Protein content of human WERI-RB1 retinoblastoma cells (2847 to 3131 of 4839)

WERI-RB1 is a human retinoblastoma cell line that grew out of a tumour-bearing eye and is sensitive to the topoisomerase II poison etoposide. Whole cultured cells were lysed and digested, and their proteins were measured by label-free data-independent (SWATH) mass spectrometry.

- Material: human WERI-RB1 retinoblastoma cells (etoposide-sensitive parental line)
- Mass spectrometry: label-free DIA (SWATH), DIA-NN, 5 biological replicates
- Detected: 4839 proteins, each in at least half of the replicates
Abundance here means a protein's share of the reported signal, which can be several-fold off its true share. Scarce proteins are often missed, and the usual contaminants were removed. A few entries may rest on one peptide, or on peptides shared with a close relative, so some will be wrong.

rank	gene_name	accession	protein_name	share (ppm)	seen_in
2847	AURKB	Q96GD4	Aurora kinase B	35	4/5
2848	RAI14	Q9P0K7	Ankycorbin	35	5/5
2849	STX8	Q9UNK0	Syntaxin-8	35	5/5
2850	NDUFB5	O43674	NADH dehydrogenase [ubiquinone] 1 beta subcomplex subunit 5, mitochondrial	35	5/5
2851	ARMT1	Q9H993	Damage-control phosphatase ARMT1	35	5/5
2852	MYO6	Q9UM54	Unconventional myosin-VI	35	5/5
2853	UHRF2/UHRF1	Q96PU4	E3 ubiquitin-protein ligase UHRF2	34	5/5
2854	PICALM	Q13492	Phosphatidylinositol-binding clathrin assembly protein	34	5/5
2855	PROM1	O43490	Prominin-1	34	5/5
2856	DPM3	Q9P2X0	Dolichol-phosphate mannosyltransferase subunit 3	34	5/5
2857	AKAP17A	Q02040	A-kinase anchor protein 17A	34	5/5
2858	MSTO1	Q9BUK6	Protein misato homolog 1	34	5/5
2859	PHIP	Q8WWQ0	PH-interacting protein	34	5/5
2860	ZNF24	P17028	Zinc finger protein 24	34	5/5
2861	MMAB	Q96EY8	Corrinoid adenosyltransferase MMAB	34	5/5
2862	CNOT2	Q9NZN8	CCR4-NOT transcription complex subunit 2	34	5/5
2863	SRC	P12931	Proto-oncogene tyrosine-protein kinase Src	34	5/5
2864	TOX4	O94842	TOX high mobility group box family member 4	34	5/5
2865	RASA1	P20936	Ras GTPase-activating protein 1	34	5/5
2866	NAT10	Q9H0A0	RNA cytidine acetyltransferase	34	5/5
2867	HS1BP3	Q53T59	HCLS1-binding protein 3	34	5/5
2868	BRD7	Q9NPI1	Bromodomain-containing protein 7	34	5/5
2869	LBH	Q53QV2	Protein LBH	34	5/5
2870	UTP15	Q8TED0	U3 small nucleolar RNA-associated protein 15 homolog	34	5/5
2871	SACM1L	Q9NTJ5	Phosphatidylinositol-3-phosphatase SAC1	34	5/5
2872	DDX54	Q8TDD1	ATP-dependent RNA helicase DDX54	34	4/5
2873	CDIPT	O14735	CDP-diacylglycerol--inositol 3-phosphatidyltransferase	34	5/5
2874	SERPINH1	P50454	Serpin H1	34	5/5
2875	TFCP2	Q12800	Alpha-globin transcription factor CP2	34	5/5
2876	HAUS1	Q96CS2	HAUS augmin-like complex subunit 1	34	5/5
2877	TBC1D15	Q8TC07	TBC1 domain family member 15	34	5/5
2878	TMEM38B	Q9NVV0	Trimeric intracellular cation channel type B	34	5/5
2879	CEP43	O95684	Centrosomal protein 43	34	5/5
2880	HSPA12B/HSPA12A	Q96MM6	Heat shock 70 kDa protein 12B	34	5/5
2881	NUBP1	P53384	Cytosolic Fe-S cluster assembly factor NUBP1	34	5/5
2882	CDK8/CDK19	P49336	Cyclin-dependent kinase 8	34	5/5
2883	ARL8B	Q9NVJ2	ADP-ribosylation factor-like protein 8B	34	3/5
2884	PPP1R18	Q6NYC8	Phostensin	34	5/5
2885	SNCB	Q16143	Beta-synuclein	34	5/5
2886	GFUS	Q13630	GDP-L-fucose synthase	34	5/5
2887	ANAPC16	Q96DE5	Anaphase-promoting complex subunit 16	34	5/5
2888	NIPSNAP2	O75323	Protein NipSnap homolog 2	34	5/5
2889	ZFX	P17010	Zinc finger X-chromosomal protein	34	5/5
2890	ILK	Q13418	Scaffold protein ILK	34	5/5
2891	IQGAP1	P46940	Ras GTPase-activating-like protein IQGAP1	34	5/5
2892	THOC6	Q86W42	THO complex subunit 6	34	5/5
2893	OTULIN	Q96BN8	Ubiquitin thioesterase otulin	34	5/5
2894	CHMP3	Q9Y3E7	Charged multivesicular body protein 3	34	5/5
2895	TMEM11	P17152	Transmembrane protein 11, mitochondrial	34	5/5
2896	PSMC3IP	Q9P2W1	Homologous-pairing protein 2 homolog	34	5/5
2897	TRNT1	Q96Q11	CCA tRNA nucleotidyltransferase 1, mitochondrial	34	5/5
2898	ARIH1	Q9Y4X5	E3 ubiquitin-protein ligase ARIH1	34	5/5
2899	MTMR6	Q9Y217	Phosphatidylinositol-3,5-bisphosphate 3-phosphatase MTMR6	34	5/5
2900	GLG1	Q92896	Golgi apparatus protein 1	34	5/5
2901	TXNL4A	P83876	Thioredoxin-like protein 4A	34	4/5
2902	YAF2	Q8IY57	YY1-associated factor 2	34	5/5
2903	EED	O75530	Polycomb protein EED	34	5/5
2904	ZNF687	Q8N1G0	Zinc finger protein 687	34	5/5
2905	TRMT6	Q9UJA5	tRNA (adenine(58)-N(1))-methyltransferase non-catalytic subunit TRM6	34	5/5
2906	CPPED1	Q9BRF8	Serine/threonine-protein phosphatase CPPED1	33	5/5
2907	YTHDF3	Q7Z739	YTH domain-containing family protein 3	33	5/5
2908	EDIL3	O43854	EGF-like repeat and discoidin I-like domain-containing protein 3	33	5/5
2909	MDP1	Q86V88	Magnesium-dependent phosphatase 1	33	5/5
2910	MRPS26	Q9BYN8	Small ribosomal subunit protein mS26	33	5/5
2911	ZNF768	Q9H5H4	Zinc finger protein 768	33	5/5
2912	SNX15	Q9NRS6	Sorting nexin-15	33	5/5
2913	VPS37B	Q9H9H4	Vacuolar protein sorting-associated protein 37B	33	5/5
2914	CIP2A	Q8TCG1	Protein CIP2A	33	5/5
2915	DMAP1	Q9NPF5	DNA methyltransferase 1-associated protein 1	33	5/5
2916	PTCD3	Q96EY7	Small ribosomal subunit protein mS39	33	5/5
2917	WNK1	Q9H4A3	Serine/threonine-protein kinase WNK1	33	5/5
2918	CLU	P10909	Clusterin	33	4/5
2919	ABI2	Q9NYB9	Abl interactor 2	33	5/5
2920	PDZD11	Q5EBL8	PDZ domain-containing protein 11	33	5/5
2921	C5orf22	Q49AR2	UPF0489 protein C5orf22	33	5/5
2922	MRPL45	Q9BRJ2	Large ribosomal subunit protein mL45	33	5/5
2923	NPTN	Q9Y639	Neuroplastin	33	5/5
2924	C8orf33	Q9H7E9	UPF0488 protein C8orf33	33	5/5
2925	DNAJC19	Q96DA6	Mitochondrial import inner membrane translocase subunit TIM14	33	4/5
2926	NCOA5	Q9HCD5	Nuclear receptor coactivator 5	33	5/5
2927	EPB41L3	Q9Y2J2	Band 4.1-like protein 3	33	5/5
2928	DOCK7	Q96N67	Dedicator of cytokinesis protein 7	33	5/5
2929	TKFC	Q3LXA3	Triokinase/FMN cyclase	33	5/5
2930	EXOSC10	Q01780	Exosome complex component 10	33	5/5
2931	TRIM24	O15164	Transcription intermediary factor 1-alpha	33	5/5
2932	RUFY3	Q7L099	Protein RUFY3	33	5/5
2933	CNOT9	Q92600	CCR4-NOT transcription complex subunit 9	33	5/5
2934	SWAP70	Q9UH65	Switch-associated protein 70	33	5/5
2935	CHCHD6	Q9BRQ6	MICOS complex subunit MIC25	33	5/5
2936	EIF4ENIF1	Q9NRA8	Eukaryotic translation initiation factor 4E transporter	33	5/5
2937	MRPL39	Q9NYK5	Large ribosomal subunit protein mL39	33	5/5
2938	CDC16	Q13042	Cell division cycle protein 16 homolog	33	5/5
2939	POLR1G	O15446	DNA-directed RNA polymerase I subunit RPA34	33	5/5
2940	DERL1	Q9BUN8	Derlin-1	33	5/5
2941	MOGS	Q13724	Mannosyl-oligosaccharide glucosidase	33	5/5
2942	AAGAB	Q6PD74	Alpha- and gamma-adaptin-binding protein p34	33	5/5
2943	ADA	P00813	Adenosine deaminase	33	5/5
2944	EIF2B2	P49770	Translation initiation factor eIF2B subunit beta	33	5/5
2945	ERLIN2	O94905	Erlin-2	33	5/5
2946	MRPS17	Q9Y2R5	Small ribosomal subunit protein uS17m	32	4/5
2947	TUSC3	Q13454	Dolichyl-diphosphooligosaccharide--protein glycosyltransferase subunit TUSC3	32	5/5
2948	STRN3	Q13033	Striatin-3	32	5/5
2949	PREB	Q9HCU5	Guanine nucleotide-exchange factor SEC12	32	5/5
2950	PCP2	Q8IVA1	Purkinje cell protein 2 homolog	32	5/5
2951	STRIP1	Q5VSL9	Striatin-interacting protein 1	32	5/5
2952	PPFIA3	O75145	Liprin-alpha-3	32	5/5
2953	GYS1	P13807	Glycogen [starch] synthase, muscle	32	5/5
2954	CLUH	O75153	Clustered mitochondria protein homolog	32	5/5
2955	TMOD2	Q9NZR1	Tropomodulin-2	32	5/5
2956	ARMCX3	Q9UH62	Armadillo repeat-containing X-linked protein 3	32	5/5
2957	NIPBL	Q6KC79	Nipped-B-like protein	32	5/5
2958	FYN/LCK/SRC/…	P06241	Tyrosine-protein kinase Fyn	32	5/5
2959	ATF2	P15336	Cyclic AMP-dependent transcription factor ATF-2	32	5/5
2960	CPLX4/CPLX3	Q7Z7G2	Complexin-4	32	5/5
2961	BOD1L1	Q8NFC6	Biorientation of chromosomes in cell division protein 1-like 1	32	5/5
2962	CSK	P41240	Tyrosine-protein kinase CSK	32	5/5
2963	FARP1	Q9Y4F1	FERM, ARHGEF and pleckstrin domain-containing protein 1	32	5/5
2964	SRPK1	Q96SB4	SRSF protein kinase 1	32	5/5
2965	PDCL3	Q9H2J4	Phosducin-like protein 3	32	5/5
2966	SGF29	Q96ES7	SAGA-associated factor 29	32	5/5
2967	NCKAP1	Q9Y2A7	Nck-associated protein 1	32	5/5
2968	PTPRF/PTPRD	P10586	Receptor-type tyrosine-protein phosphatase F	32	4/5
2969	RDH11	Q8TC12	Retinol dehydrogenase 11	32	5/5
2970	PYGM	P11217	Glycogen phosphorylase, muscle form	32	4/5
2971	SERPINB1	P30740	Leukocyte elastase inhibitor	32	5/5
2972	SURF6	O75683	Surfeit locus protein 6	32	5/5
2973	USP22	Q9UPT9	Ubiquitin carboxyl-terminal hydrolase 22	32	5/5
2974	DDX10	Q13206	Probable ATP-dependent RNA helicase DDX10	32	5/5
2975	ATG4B	Q9Y4P1	Cysteine protease ATG4B	32	5/5
2976	IRF2BP1	Q8IU81	Interferon regulatory factor 2-binding protein 1	32	5/5
2977	WDR75	Q8IWA0	WD repeat-containing protein 75	32	5/5
2978	HDHD2	Q9H0R4	Haloacid dehalogenase-like hydrolase domain-containing protein 2	32	4/5
2979	ZC3H8	Q8N5P1	Zinc finger CCCH domain-containing protein 8	32	5/5
2980	PLEC/EPPK1	Q15149	Plectin	32	5/5
2981	CAMSAP2	Q08AD1	Calmodulin-regulated spectrin-associated protein 2	32	5/5
2982	APOBEC2	Q9Y235	C->U-editing enzyme APOBEC-2	32	5/5
2983	NEK9	Q8TD19	Serine/threonine-protein kinase Nek9	32	5/5
2984	LTV1	Q96GA3	Protein LTV1 homolog	32	5/5
2985	ANXA4	P09525	Annexin A4	32	5/5
2986	DNAJB2	P25686	DnaJ homolog subfamily B member 2	32	5/5
2987	PAPOLB/PAPOLA	Q9NRJ5	Poly(A) polymerase beta	32	5/5
2988	AGA	P20933	N(4)-(beta-N-acetylglucosaminyl)-L-asparaginase	32	5/5
2989	ATL2	Q8NHH9	Atlastin-2	32	5/5
2990	AHCYL1	O43865	S-adenosylhomocysteine hydrolase-like protein 1	32	5/5
2991	GDAP1L1	Q96MZ0	Ganglioside-induced differentiation-associated protein 1-like 1	32	5/5
2992	RBM15	Q96T37	RNA-binding protein 15	32	5/5
2993	ZYX	Q15942	Zyxin	32	5/5
2994	VPS45	Q9NRW7	Vacuolar protein sorting-associated protein 45	32	5/5
2995	RABGEF1	Q9UJ41	Rab5 GDP/GTP exchange factor	32	5/5
2996	GCA	P28676	Grancalcin	32	5/5
2997	PPP1R21	Q6ZMI0	Protein phosphatase 1 regulatory subunit 21	32	5/5
2998	KAT8	Q9H7Z6	Histone acetyltransferase KAT8	32	5/5
2999	NSD2	O96028	Histone-lysine N-methyltransferase NSD2	32	5/5
3000	PPT2	Q9UMR5	Lysosomal thioesterase PPT2	32	5/5
3001	CDC73	Q6P1J9	Parafibromin	31	5/5
3002	HELLS	Q9NRZ9	Lymphoid-specific helicase	31	5/5
3003	GNA11/GNAQ	P29992	Guanine nucleotide-binding protein subunit alpha-11	31	5/5
3004	PTBP3	O95758	Polypyrimidine tract-binding protein 3	31	5/5
3005	PPP2R5C	Q13362	Serine/threonine-protein phosphatase 2A 56 kDa regulatory subunit gamma isoform	31	5/5
3006	GIT1	Q9Y2X7	ARF GTPase-activating protein GIT1	31	5/5
3007	PYGO2	Q9BRQ0	Pygopus homolog 2	31	5/5
3008	KIF21B	O75037	Kinesin-like protein KIF21B	31	5/5
3009	PAPOLA/PAPOLG	P51003	Poly(A) polymerase alpha	31	5/5
3010	DAXX	Q9UER7	Death domain-associated protein 6	31	5/5
3011	DCTN4	Q9UJW0	Dynactin subunit 4	31	5/5
3012	COMMD8	Q9NX08	COMM domain-containing protein 8	31	4/5
3013	ANKFY1	Q9P2R3	Rabankyrin-5	31	5/5
3014	URI1	O94763	Unconventional prefoldin RPB5 interactor 1	31	5/5
3015	RPAP3	Q9H6T3	RNA polymerase II-associated protein 3	31	5/5
3016	PTGES2	Q9H7Z7	Prostaglandin E synthase 2	31	5/5
3017	CLPTM1L	Q96KA5	Lipid scramblase CLPTM1L	31	5/5
3018	INCENP	Q9NQS7	Inner centromere protein	31	5/5
3019	ZC3H13	Q5T200	Zinc finger CCCH domain-containing protein 13	31	5/5
3020	SCAF1	Q9H7N4	Splicing factor, arginine/serine-rich 19	31	5/5
3021	RBM28	Q9NW13	RNA-binding protein 28	31	5/5
3022	METTL16	Q86W50	RNA N(6)-adenosine-methyltransferase METTL16	31	5/5
3023	GEMIN6	Q8WXD5	Gem-associated protein 6	31	5/5
3024	TMEM167A	Q8TBQ9	Protein kish-A	31	5/5
3025	CACNA2D1	P54289	Voltage-dependent calcium channel subunit alpha-2/delta-1	31	5/5
3026	AKAP1	Q92667	A-kinase anchor protein 1, mitochondrial	31	5/5
3027	CD99	P14209	CD99 antigen	31	5/5
3028	ZNF598	Q86UK7	E3 ubiquitin-protein ligase ZNF598	31	5/5
3029	GDF15	Q99988	Growth/differentiation factor 15	31	5/5
3030	SKA3	Q8IX90	Spindle and kinetochore-associated protein 3	31	5/5
3031	PRKACA	P17612	cAMP-dependent protein kinase catalytic subunit alpha	31	5/5
3032	TMED4/TMED9	Q7Z7H5	Transmembrane emp24 domain-containing protein 4	31	5/5
3033	PDIA5	Q14554	Protein disulfide-isomerase A5	31	5/5
3034	LARP4	Q71RC2	La-related protein 4	31	5/5
3035	GSE1	Q14687	Genetic suppressor element 1	31	5/5
3036	ARFGAP3	Q9NP61	ADP-ribosylation factor GTPase-activating protein 3	31	5/5
3037	UBE2Z	Q9H832	Ubiquitin-conjugating enzyme E2 Z	31	5/5
3038	FAM241B	Q96D05	Protein FAM241B	31	5/5
3039	HIP1	O00291	Huntingtin-interacting protein 1	31	5/5
3040	ARHGAP1	Q07960	Rho GTPase-activating protein 1	31	5/5
3041	IDE	P14735	Insulin-degrading enzyme	31	5/5
3042	SALL1	Q9NSC2	Sal-like protein 1	31	5/5
3043	GCLC	P48506	Glutamate--cysteine ligase catalytic subunit	31	5/5
3044	NAXD	Q8IW45	ATP-dependent (S)-NAD(P)H-hydrate dehydratase	31	5/5
3045	CTDP1	Q9Y5B0	RNA polymerase II subunit A C-terminal domain phosphatase	31	5/5
3046	UBE2G1	P62253	Ubiquitin-conjugating enzyme E2 G1	31	5/5
3047	PALS2	Q9NZW5	Protein PALS2	31	5/5
3048	ZNF629	Q9UEG4	Zinc finger protein 629	31	5/5
3049	AKT1/AKT3	P31749	RAC-alpha serine/threonine-protein kinase	31	4/5
3050	TFAP4	Q01664	Transcription factor AP-4	31	5/5
3051	MRPL4	Q9BYD3	Large ribosomal subunit protein uL4m	30	5/5
3052	MED4	Q9NPJ6	Mediator of RNA polymerase II transcription subunit 4	30	5/5
3053	UBR4	Q5T4S7	E3 ubiquitin-protein ligase UBR4	30	5/5
3054	DCTD	P32321	Deoxycytidylate deaminase	30	5/5
3055	EIF2A	Q9BY44	Eukaryotic translation initiation factor 2A	30	5/5
3056	CD46	P15529	Membrane cofactor protein	30	5/5
3057	AP3B2	Q13367	AP-3 complex subunit beta-2	30	5/5
3058	NAA20	P61599	N-alpha-acetyltransferase 20	30	5/5
3059	POC1B	Q8TC44	POC1 centriolar protein homolog B	30	5/5
3060	SYT5/SYT2/SYT1	O00445	Synaptotagmin-5	30	5/5
3061	SUPT4H1	P63272	Transcription elongation factor SPT4	30	5/5
3062	STAT5B/STAT5A	P51692	Signal transducer and activator of transcription 5B	30	5/5
3063	RNF220	Q5VTB9	E3 ubiquitin-protein ligase RNF220	30	5/5
3064	COMMD9	Q9P000	COMM domain-containing protein 9	30	5/5
3065	DNPEP	Q9ULA0	Aspartyl aminopeptidase	30	5/5
3066	TWF2	Q6IBS0	Twinfilin-2	30	5/5
3067	HSDL1	Q3SXM5	Inactive hydroxysteroid dehydrogenase-like protein 1	30	5/5
3068	UBR5	O95071	E3 ubiquitin-protein ligase UBR5	30	5/5
3069	ESYT1	Q9BSJ8	Extended synaptotagmin-1	30	5/5
3070	NT5C3A	Q9H0P0	Cytosolic 5'-nucleotidase 3A	30	5/5
3071	ACTL6B	O94805	Actin-like protein 6B	30	5/5
3072	BIRC5	O15392	Baculoviral IAP repeat-containing protein 5	30	5/5
3073	NAA25	Q14CX7	N-alpha-acetyltransferase 25, NatB auxiliary subunit	30	5/5
3074	PTK2	Q05397	Focal adhesion kinase 1	30	5/5
3075	CTIF	O43310	CBP80/20-dependent translation initiation factor	30	5/5
3076	MPP3	Q13368	MAGUK p55 subfamily member 3	30	5/5
3077	CDK12	Q9NYV4	Cyclin-dependent kinase 12	30	5/5
3078	NEDD4L	Q96PU5	E3 ubiquitin-protein ligase NEDD4-like	30	5/5
3079	H1-6	P22492	Histone H1t	30	5/5
3080	AFTPH	Q6ULP2	Aftiphilin	30	5/5
3081	LDAF1	Q96B96	Lipid droplet assembly factor 1	30	5/5
3082	WASHC2C/WASHC2A	Q9Y4E1	WASH complex subunit 2C	30	5/5
3083	VASP	P50552	Vasodilator-stimulated phosphoprotein	30	5/5
3084	ZNF330	Q9Y3S2	Zinc finger protein 330	30	5/5
3085	TOMM7	Q9P0U1	Mitochondrial import receptor subunit TOM7 homolog	30	5/5
3086	EIF4EBP2	Q13542	Eukaryotic translation initiation factor 4E-binding protein 2	30	5/5
3087	ARMC6	Q6NXE6	Armadillo repeat-containing protein 6	30	5/5
3088	ARIH2	O95376	E3 ubiquitin-protein ligase ARIH2	30	5/5
3089	AP1S2	P56377	AP-1 complex subunit sigma-2	30	5/5
3090	RBM3	P98179	RNA-binding protein 3	30	5/5
3091	SEL1L	Q9UBV2	Protein sel-1 homolog 1	30	5/5
3092	GPATCH8	Q9UKJ3	G patch domain-containing protein 8	30	5/5
3093	GEMIN2	O14893	Gem-associated protein 2	30	5/5
3094	CORO7	P57737	Coronin-7	30	5/5
3095	SH3GLB1	Q9Y371	Endophilin-B1	30	5/5
3096	CCDC90B	Q9GZT6	Coiled-coil domain-containing protein 90B, mitochondrial	30	5/5
3097	MORF4L1	Q9UBU8	Mortality factor 4-like protein 1	30	5/5
3098	ABHD14B	Q96IU4	Putative protein-lysine deacylase ABHD14B	30	5/5
3099	KDM3B	Q7LBC6	Lysine-specific demethylase 3B	30	5/5
3100	BRIX1	Q8TDN6	Ribosome biogenesis protein BRX1 homolog	30	5/5
3101	FNBP1	Q96RU3	Formin-binding protein 1	30	5/5
3102	RPS19BP1	Q86WX3	Active regulator of SIRT1	30	5/5
3103	BAG5	Q9UL15	BAG family molecular chaperone regulator 5	30	5/5
3104	SLC7A1	P30825	High affinity cationic amino acid transporter 1	29	5/5
3105	CUL1	Q13616	Cullin-1	29	5/5
3106	BLVRB	P30043	Flavin reductase (NADPH)	29	5/5
3107	RBP7	Q96R05	Retinoid-binding protein 7	29	5/5
3108	JUP/CTNNB1	P14923	Junction plakoglobin	29	5/5
3109	TLK2	Q86UE8	Serine/threonine-protein kinase tousled-like 2	29	5/5
3110	CCDC51	Q96ER9	Mitochondrial potassium channel	29	5/5
3111	AQR	O60306	RNA helicase aquarius	29	5/5
3112	RFXAP	O00287	Regulatory factor X-associated protein	29	5/5
3113	GRN	P28799	Progranulin	29	5/5
3114	LRCH2	Q5VUJ6	Leucine-rich repeat and calponin homology domain-containing protein 2	29	5/5
3115	SLC25A20	O43772	Mitochondrial carnitine/acylcarnitine carrier protein	29	5/5
3116	SYTL4	Q96C24	Synaptotagmin-like protein 4	29	5/5
3117	LIPA	P38571	Lysosomal acid lipase/cholesteryl ester hydrolase	29	5/5
3118	LLGL2	Q6P1M3	LLGL scribble cell polarity complex component 2	29	5/5
3119	MLEC	Q14165	Malectin	29	5/5
3120	GNPNAT1	Q96EK6	Glucosamine 6-phosphate N-acetyltransferase	29	5/5
3121	CSTF1	Q05048	Cleavage stimulation factor subunit 1	29	5/5
3122	CKM	P06732	Creatine kinase M-type	29	5/5
3123	CDCA5	Q96FF9	Sororin	29	5/5
3124	TIPIN	Q9BVW5	TIMELESS-interacting protein	29	5/5
3125	NEUROD1	Q13562	Neurogenic differentiation factor 1	29	5/5
3126	NOC4L	Q9BVI4	Nucleolar complex protein 4 homolog	29	5/5
3127	CUEDC2	Q9H467	CUE domain-containing protein 2	29	5/5
3128	TAB1	Q15750	TGF-beta-activated kinase 1 and MAP3K7-binding protein 1	29	5/5
3129	PCM1	Q15154	Pericentriolar material 1 protein	29	5/5
3130	ZFP91	Q96JP5	E3 ubiquitin-protein ligase ZFP91	29	5/5
3131	GCDH	Q92947	Glutaryl-CoA dehydrogenase, mitochondrial	29	5/5